# Os02g0828500 Os02g0828500 protein, Oryza sativa

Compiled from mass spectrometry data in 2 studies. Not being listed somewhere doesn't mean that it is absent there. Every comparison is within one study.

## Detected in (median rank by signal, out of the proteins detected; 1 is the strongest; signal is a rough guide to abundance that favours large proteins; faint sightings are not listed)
seed | rank 1600 of 6000 (1 study)
leaf | rank 3600 of 7700 (2 studies, 3500 to 3600)

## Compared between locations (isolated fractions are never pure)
Oryza sativa | seed vs leaf | 2.9x higher (n=3)